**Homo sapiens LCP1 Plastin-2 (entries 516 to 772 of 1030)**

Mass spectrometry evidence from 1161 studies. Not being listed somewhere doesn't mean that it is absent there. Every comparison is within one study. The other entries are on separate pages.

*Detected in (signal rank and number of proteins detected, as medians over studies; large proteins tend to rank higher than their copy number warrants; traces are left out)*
cultured adipocytes	rank 2400 of 6000 (1 study)
ovary	rank 1900 of 3600 (2 studies, 900 to 2800)
interventricular septum	rank 2300 of 5400 (1 study)
pancreatic islets	rank 2200 of 4700 (3 studies, 930 to 3000)
pheochromocytoma cells	rank 1900 of 3600 (1 study)
iPSC-derived cardiomyocyte differentiation culture	rank 2100 of 4400 (1 study)
U2OS cells	rank 2600 of 6700 (10 studies, middle half 1700 to 3200)
entorhinal cortex	rank 2300 of 4800 (1 study)
1321N1 cells	rank 3400 of 11000 (1 study)
hippocampus	rank 2100 of 4200 (3 studies, 2100 to 2200)
MelJuSo cells	rank 2700 of 6700 (1 study)
frontal cortex	rank 2100 of 3900 (4 studies, 2000 to 2300)
Ewing sarcoma cells	rank 3000 of 7300 (1 study)
293T cells	rank 2000 of 3200 (1 study)
iPSC-derived cardiomyocytes	rank 2800 of 6500 (3 studies, 780 to 5000)
premotor cortex	rank 2100 of 3700 (1 study)
SW48 cells	rank 2100 of 3400 (1 study)
cerebral organoids	rank 2400 of 4400 (2 studies, 1600 to 3100)
gastric cancer cell lines	rank 3100 of 7500 (1 study)
ECRF24 cells	rank 2100 of 3300 (1 study)
neuroepithelial stem cells	rank 2000 of 3200 (1 study)
NBL-S cells	rank 2200 of 3900 (1 study)
Panc 10.05 cells	rank 2700 of 5500 (1 study)
retina	rank 2300 of 4100 (2 studies, 1200 to 3400)
OV231 cells	rank 3100 of 7200 (1 study)
olfactory neuroepithelial cells	rank 2000 of 2900 (1 study)
stem cell-derived islets	rank 2500 of 4700 (1 study)
SCC61 cells	rank 2200 of 3300 (1 study)
embryoid bodies	rank 2700 of 4700 (1 study)
perirhinal cortex	rank 2700 of 4900 (1 study)
COR-L24 cells	rank 3600 of 8500 (1 study)
temporal lobe	rank 2400 of 3800 (1 study)
occipital cortex	rank 2500 of 3800 (1 study)
LNCaP AI cells	rank 3300 of 6700 (1 study)
SK-MEL-239 cells	rank 2800 of 4700 (1 study)
dentate gyrus	rank 3000 of 4900 (1 study)
BE(2)-C cells	rank 3800 of 7400 (1 study)
blastocyst	rank 3400 of 5800 (1 study)
MDA-MB-468 cells	rank 4700 of 11000 (1 study)
colon organoids	rank 4000 of 7500 (1 study)
SH-SY5Y cells	rank 4300 of 8400 (4 studies, 1300 to 6300)
U251 cells	rank 3400 of 5200 (1 study)
embryonic stem cells	rank 4000 of 7100 (2 studies, 2800 to 5300)
articular chondrocytes	rank 4200 of 7200 (1 study)
gingival fibroblasts (Homo sapiens with Human alphaherpesvirus 1)	rank 3600 of 5200 (1 study)
K029A cells	rank 4000 of 6600 (1 study)
hESC-derived organoids	rank 4200 of 7200 (1 study)
retinal pigment epithelium	rank 4200 of 7100 (1 study)
1BR3-hTERT cells	rank 4400 of 7400 (1 study)
induced pluripotent stem cells	rank 4500 of 7800 (8 studies, middle half 2600 to 4900)
luminal progenitor cells	rank 3900 of 5800 (1 study)
LS180 cells	rank 5400 of 11000 (1 study)
N/TERT-1 keratinocytes	rank 4500 of 6900 (1 study)
Huh7 cells (Homo sapiens with SARS coronavirus)	rank 4400 of 6500 (1 study)
WM239A cells	rank 4800 of 7200 (1 study)
SNU-C5 cells	rank 5100 of 8000 (1 study)
foreskin fibroblasts	rank 5400 of 9000 (1 study)
SNU-C5 cells (Homo sapiens with Escherichia coli)	rank 5500 of 9100 (1 study)
MCF7 and T47D cells	rank 5000 of 7400 (1 study)
Huh7 cells (Homo sapiens with Severe acute respiratory syndrome coronavirus 2)	rank 5300 of 7600 (1 study)

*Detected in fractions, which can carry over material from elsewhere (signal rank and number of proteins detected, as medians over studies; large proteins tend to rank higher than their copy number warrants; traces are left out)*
PLB-985 cells, extracellular vesicles (Homo sapiens with Aspergillus fumigatus)	rank 6 of 1500 (1 study)
PLB-985 cells, extracellular vesicles	rank 6 of 1500 (1 study)
JEG-3 cells, extracellular vesicles (Homo sapiens with Zika virus)	rank 8 of 1600 (1 study)
circulating angiogenic cells, culture medium	rank 9 of 1100 (1 study)
U937 cells, culture medium	rank 13 of 2100 (1 study)
monocyte-derived macrophages, culture medium	rank 9 of 930 (1 study)
neutrophils, cytosol	rank 10 of 980 (2 studies, 6 to 14)
MOLM-14 cells, extracellular vesicles	rank 20 of 2800 (1 study)
JEG-3 cells, extracellular vesicles	rank 17 of 1600 (1 study)
U937-derived macrophages, culture medium	rank 6 of 180 (1 study)
apoptotic bodies, extracellular vesicles	rank 22 of 2200 (1 study)
CD4+ T cells, extracellular vesicles	rank 16 of 1000 (1 study)
regulatory T cells, extracellular vesicles	rank 15 of 840 (1 study)
3D bone model, culture medium	rank 27 of 2300 (1 study)
RKO cells, culture medium	rank 28 of 2200 (1 study)
natural killer cells, extracellular vesicles	rank 16 of 700 (1 study)
DiFi cells, supermeres	rank 26 of 1100 (2 studies, 21 to 31)
CD8+ T cells, extracellular vesicles	rank 19 of 580 (1 study)
neutrophils, neutrophil extracellular traps	rank 16 of 400 (2 studies, 8 to 25)
activated naive B cells, cytoplasm	rank 20 of 560 (1 study)
bronchoalveolar lavage fluid, depleted of abundant proteins	rank 34 of 1200 (2 studies, 9 to 58)
Jurkat cells, SMA-resistant membranes	rank 39 of 1500 (1 study)
lung, soluble fraction	rank 50 of 2300 (1 study)
leukocyte- and platelet-rich fibrin, culture medium	rank 34 of 900 (1 study)
activated naive B cells, organelles	rank 25 of 470 (1 study)
monocyte-derived macrophages, cell surface	rank 35 of 890 (1 study)
MDS-L cells, nucleus	rank 66 of 2400 (1 study)
THP-1 macrophages, culture medium	rank 49 of 1200 (3 studies, 16 to 150)
MEG-01 cells, secretome	rank 70 of 2300 (1 study)
pancreatic cancer cell lines, culture medium	rank 95 of 4100 (1 study)
Jurkat cells, extracellular vesicles	rank 84 of 3100 (2 studies, 5 to 160)
KG-1a cells, SMA-resistant membranes	rank 79 of 2700 (1 study)
LN-308 cells, culture medium	rank 51 of 1100 (1 study)
primary NK cells, extracellular vesicles	rank 69 of 1700 (1 study)
blood, depleted of abundant proteins	rank 50 of 710 (1 study)
MOLM-13 cells, mitochondria	rank 91 of 2100 (1 study)
hemodialysis filter membrane eluate, eluate	rank 66 of 1000 (1 study)
HL-60 cells, SMA-resistant membranes	rank 76 of 1400 (1 study)
keratinocytes, culture medium	rank 73 of 1200 (1 study)
induced pluripotent stem cells, culture medium	rank 88 of 1600 (1 study)
pancreatic cancer cells, culture medium	rank 81 of 1300 (1 study)
salivary pellicle, 3-min pellicle	rank 46 of 350 (1 study)
pancreatic cancer stem cells, culture medium	rank 92 of 1400 (1 study)
MT-2 cells, extracellular vesicles (Homo sapiens with human T-lymphotropic virus 1)	rank 63 of 570 (1 study)
skin, cellular extract	rank 110 of 1500 (1 study)
K562 cells, lysosomes	rank 170 of 3700 (1 study)
amniotic fluid, depleted of abundant proteins (Homo sapiens with Human cytomegalovirus)	rank 89 of 960 (1 study)
THP-1 cells, culture medium	rank 130 of 2000 (1 study)
HPDE cells, culture medium	rank 130 of 2000 (1 study)
saliva, extracellular vesicles	rank 75 of 660 (3 studies, 57 to 130)
BxPC-3 cells, culture medium	rank 150 of 2600 (1 study)
OMM2.5 cells, extracellular vesicles	rank 120 of 1600 (1 study)
HEK293 cells, cytosol	rank 180 of 3500 (1 study)
K562 cells, NP-40-soluble fraction	rank 220 of 5400 (1 study)
BLaER1 cells, chromatin	rank 210 of 4800 (1 study)
PC-3 cells, extracellular vesicles	rank 190 of 3600 (1 study)
wound fluid, peptide fraction (<30 kDa filtrate)	rank 96 of 840 (1 study)
C91/PL cells, virions (Homo sapiens with Human T-lymphotropic virus 1)	rank 150 of 2100 (1 study)
appendix, lysosome-enriched fraction	rank 160 of 2100 (1 study)
salivary pellicle, pellicle	rank 72 of 450 (1 study)
HEK293F cells, cytoplasm	rank 260 of 5700 (1 study)
stomach, ultrafiltrate below 10 kDa	rank 140 of 1700 (1 study)
glioblastoma cells, culture medium	rank 170 of 2300 (2 studies, 110 to 240)
THP-1 macrophages, lipid droplets	rank 150 of 1600 (1 study)
seminal plasma, extracellular vesicles	rank 180 of 2200 (1 study)
A3.01 cells, extracellular vesicles	rank 100 of 770 (1 study)
KE-37 cells, centrosomes	rank 210 of 3000 (1 study)
dental calculus, insoluble fraction (microbial community with Homo sapiens)	rank 67 of 290 (1 study)
SU-DHL-5 cells, chromatin	rank 230 of 3400 (1 study)
HEK293F cells, cytosol	rank 240 of 2900 (1 study)
HEK293 cells, nucleus	rank 160 of 1200 (1 study)
naive pluripotent stem cells, chromatin	rank 340 of 5600 (1 study)
blood plasma, depleted of abundant proteins	rank 140 of 860 (15 studies, middle half 97 to 200)
amniotic epithelial cells, culture medium	rank 140 of 890 (1 study)
fibroblasts, culture medium	rank 180 of 1300 (1 study)
glioma cells, extracellular vesicles	rank 150 of 980 (1 study)
placenta, culture medium	rank 98 of 360 (1 study)
NCI-H358 cells in decellularized lung scaffold, extracellular matrix extract (Homo sapiens with Rattus norvegicus)	rank 280 of 3000 (1 study)
HNSCC cell lines, culture medium	rank 280 of 3000 (1 study)
HL-60 cells, nucleus	rank 210 of 1600 (2 studies, 69 to 340)
KU812 cells, RNA-binding proteome	rank 200 of 1400 (1 study)
dermis, salt-extractable matrix	rank 130 of 640 (1 study)
MT-2 cells, culture medium (Homo sapiens with human T-lymphotropic virus 1)	rank 170 of 830 (1 study)
K562 cells, lysosomal insoluble fraction	rank 350 of 3600 (1 study)
CD14+ monocytes, cell surface	rank 130 of 500 (1 study)
NALM-6 cells, SMA-resistant membranes	rank 150 of 580 (1 study)
amniotic mesenchymal stem cells, culture medium	rank 190 of 970 (1 study)
NCCIT cells, membranes	rank 360 of 3400 (1 study)
Caco-2 cells, extracellular vesicles	rank 260 of 1700 (1 study)
T cells, extracellular vesicles	rank 150 of 560 (1 study)
blood serum, depleted of abundant proteins	rank 170 of 740 (7 studies, 110 to 220)
HEK293 cells, soluble fraction	rank 420 of 4300 (1 study)
MDA-MB-231 cells, extracellular vesicles	rank 290 of 1800 (3 studies, 180 to 420)
carotid atherosclerotic plaque, extracellular vesicles	rank 210 of 900 (1 study)
bone marrow, extracellular vesicles	rank 210 of 950 (1 study)
neuroblastoma xenograft, plasma membrane	rank 460 of 4400 (1 study)
Caco-2 cells, culture medium	rank 330 of 2100 (2 studies, 200 to 460)
A431 cells, culture medium	rank 250 of 1100 (1 study)
omentum, extracellular matrix	rank 200 of 730 (1 study)
TOM-1 cells, cell surface	rank 370 of 2300 (1 study)
ascites, extracellular vesicles	rank 370 of 2400 (2 studies, 300 to 450)
MDA-MB-231 cells, culture medium	rank 400 of 2700 (1 study)
N/TERT keratinocytes, culture medium	rank 210 of 740 (1 study)
MM.1S cells, cell surface	rank 420 of 2900 (1 study)
LNCaP cells, extracellular vesicles	rank 490 of 3800 (1 study)
SK-OV-3 cells, extracellular vesicles	rank 290 of 1200 (1 study)
spinal microtissues, culture medium	rank 240 of 830 (1 study)
blood plasma, extracellular vesicles	rank 290 of 1200 (2 studies, 200 to 380)
EBV B lymphoblastoid cells, cell surface	rank 450 of 2700 (1 study)
metastatic melanoma tissue, extracellular vesicles	rank 710 of 6000 (1 study)
lung cancer cell lines, culture medium	rank 590 of 4100 (1 study)
urine, extracellular vesicles	rank 430 of 2200 (2 studies, 350 to 520)
DiFi cells, extracellular nanoparticles	rank 340 of 1300 (1 study)
brain microvascular endothelial cells, extracellular vesicles	rank 370 of 1500 (1 study)
plasma cells, cell surface	rank 580 of 3500 (1 study)
aorta, anion exchange early peak	rank 340 of 1200 (1 study)
H2228 cells, culture medium	rank 360 of 1300 (1 study)
HCC4018 cells, culture medium	rank 380 of 1500 (1 study)
Ewing sarcoma xenograft tumors, plasma membrane (Homo sapiens with Mus musculus)	rank 430 of 1800 (1 study)
REH cells, cell surface	rank 480 of 2300 (1 study)
KOPN-8 cells, cell surface	rank 470 of 2100 (1 study)
HBEC34-KT cells, culture medium	rank 380 of 1400 (1 study)
aorta, whole extract	rank 460 of 2000 (1 study)
BEL-1 cells, cell surface	rank 520 of 2300 (1 study)
white matter, extracellular vesicles	rank 640 of 3500 (1 study)
platelets, secretome	rank 470 of 1900 (1 study)
SUP-B15 cells, cell surface	rank 520 of 2300 (1 study)
cerebrospinal fluid, bead-enriched fraction	rank 440 of 1500 (1 study)
BV-173 cells, cell surface	rank 620 of 2500 (1 study)
RPMI 8226 cells, cell surface	rank 620 of 2400 (1 study)
HEK293 cells, mitochondria	rank 750 of 3400 (3 studies, 670 to 1400)
SEM cells, cell surface	rank 630 of 2400 (1 study)
pancreatic cancer cell lines, cell surface	rank 790 of 3600 (1 study)
AMO-1 cells, cell surface	rank 720 of 2800 (2 studies, 620 to 810)
MCF7 cells, extracellular vesicles	rank 710 of 2600 (1 study)
retinal pigment epithelium, mitochondria-enriched fraction	rank 900 of 4100 (1 study)
liver, low-speed pellet	rank 860 of 3600 (1 study)
RS4;11 cells, cell surface	rank 740 of 2600 (1 study)
HEK293F cells, microsomes	rank 890 of 3500 (1 study)
liver, microsomes	rank 1000 of 3800 (1 study)
HEK293F cells, nucleus	rank 1200 of 5100 (1 study)
angular gyrus, sarkosyl-insoluble fraction	rank 1100 of 4000 (1 study)
spinal cord, synaptoneurosomes	rank 1400 of 5500 (1 study)
LS1034 cells, culture medium	rank 1400 of 5700 (1 study)

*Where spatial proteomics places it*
cytosol	THP-1 cells
actin cytoskeleton, cytosol	HEK293 cells

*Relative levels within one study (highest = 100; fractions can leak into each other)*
haematopoietic and lymphoid cancer cell lines 100, prostate cancer cell lines 26, urinary tract cancer cells 18, liver cancer cell lines 15, down to soft tissue cancer cell lines 6
HCC1937 cells 100, LCC2 cells 24, SK-BR-3 cells 21, HCC1187 cells 20, down to MCF7 cells 13
BT-20 cells 100, HCC38 cells 66, HCC1419 cells 15, HCC1143 cells 14, down to MDA-MB-157 cells 9
HCC1937 cells 100, MDA-MB-231 cells 27, MDA-MB-453 cells 14, SUM185PE cells 13, down to HCC2157 cells 11
Kupffer cells 100, hepatic stellate cells 6, liver sinusoidal endothelial cells 2, hepatocytes 1
induced pluripotent stem cells 100, foreskin fibroblasts 12, embryoid bodies 10
RKO cells 100, induced pluripotent stem cells 15, HT-29 cells 9
embryoid bodies 100, foreskin fibroblasts 23, embryonic stem cells 20
TOM-1 cells cell surface 100, EBV B lymphoblastoid cells cell surface 79, REH cells cell surface 70, SUP-B15 cells cell surface 63, down to RS4;11 cells cell surface 33
BT-20 cells 100, HCC1937 cells 58, MDA-MB-415 cells 18, MCF7 cells 1, down to T47D cells 1
stratum corneum 100, dermis 60, epidermis 43, subcutis 18
PL-21 cells 100, SD-1 cells 78, MOLM-13 cells 76, PLB-985 cells 75, down to Kasumi-1 cells 2
SK-MEL-1 cells 100, RPMI-7951 cells 57, SH-4 cells 11, G-361 cells 8, down to A375 cells 1
TALL-104 cells 100, COG-LL-356h cells 65, CCRF-SB cells 62, MOLT-16 cells 55, down to ALL-PO cells 21
SU.86.86 cells 100, KYSE-270 cells 41, TT cells 4, COR-L24 cells 2
2102Ep cells 100
MKN cells 100
Jurkat cells 100, SK-N-AS cells 1, HEK293T cells 1, CAL-33 cells 1
stromal vascular fraction 100, white adipose tissue 15, adipocytes 1
U2OS cells 100, HCT116 cells 21, HEK293T cells 8, RPE1 cells 7
PLC/PRF/5 cells 100, HuH-1 cells 21, SNU-182 cells 16, SNU-387 cells 15, down to HepG2 cells 3
Jurkat cells 100, LPS141 cells 56, A431 cells 36, SK-MEL-147 cells 23, down to MCF7 cells 1
SW1990 cells 100, Panc 10.05 cells 74
Jurkat cells 100, RKO cells 23, K562 cells 23, A549 cells 20, down to U2OS cells 1
NCI-H1975 cells culture medium 100, NCI-H1437 cells culture medium 65, NCI-H23 cells culture medium 25
gastric tumor tissue immune cells 100, gastric tumor stroma 22, gastric tumor tissue 11
NOMO-1 cells 100, MOLM-16 cells 29, K562 cells 20
fractions of aorta: anion exchange early peak 100, anion exchange late peak 25, whole extract 10
fractions of MDA-MB-231 cells: large extracellular vesicles 100, blebbisomes 27, motile vesicles 23, small extracellular vesicles 12

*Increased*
riboflavin-deficient vs 1 µM riboflavin medium, 144 h — human A375 melanoma cells — 1.8-fold (n=5)
CR-1-31-B (10 nM, 36 h) vs DMSO — BRAF-inhibitor-resistant human A375R melanoma cells selected with PLX4032 — 2.2-fold (n=4)
Crohn's disease affected area vs control — ascending colon biopsies from pediatric patients — 2-fold (n=32)
ulcerative colitis affected area vs control — ascending colon biopsies from pediatric patients — 2.1-fold (n=30)
SARS-CoV-2 infection vs mock — primary human brain astrocytes cultured from healthy cortical tissue — 1.6-fold (n=3)
HIV-1 and SARS-CoV-2 co-infection vs mock — primary human brain astrocytes cultured from healthy cortical tissue — 1.7-fold (n=3)
24 h after induction vs uninduced, both DMSO vehicle — chromatin fraction of human BLaER1 cells — 3.8-fold (n=3)
23 h after inhaled allergen challenge vs baseline — blood plasma of adults with allergic asthma — 1.6-fold (n=30)
COVID-19 pneumonia vs healthy donors — Top14 abundant-protein-depleted blood plasma from adult humans — 3.6-fold (n=10)
MIS-C acute stage vs febrile viral infection — blood plasma of children — 1.7-fold (n=16)
7 days storage vs immediate processing, citrate tube — large extracellular vesicles isolated from blood plasma of healthy adults — 9.4-fold (n=3)
COVID-19 patients vs healthy controls — high-abundance-protein-depleted serum from adult humans — 1.5-fold (n=7)
3 months postpartum vs third trimester of pregnancy — serum from mothers in a mother-infant cohort — 1.6-fold (n=22)
ARDS vs healthy controls — serum from human adults — 3.3-fold (n=5)
SARS-CoV-2 infection (24 h) vs mock — human Calu-3 cells — 1.6-fold (n=3)
hESC-macrophage engraftment vs no macrophages, day 3 — engineered cardiac microtissues from human embryonic stem cell-derived cardiomyocytes and fibroblasts — 3.1-fold (n=7)
hESC-macrophage engraftment vs no macrophages, day 14 — engineered cardiac microtissues from human embryonic stem cell-derived cardiomyocytes and fibroblasts — 2.7-fold (n=9)
complicated lesion vs atheromatous plaque — human carotid artery tissue — 4.3-fold (n=5)
subarachnoid hemorrhage vs control — cerebrospinal fluid from human patients — 1.7-fold (n=4)
48 h after BCR stimulation vs before stimulation — primary chronic lymphocytic leukemia B cells from peripheral blood of patients, cultured ex vivo — 1.6-fold (n=6)
96 h after BCR stimulation vs before stimulation — primary chronic lymphocytic leukemia B cells from peripheral blood of patients, cultured ex vivo — 1.8-fold (n=6)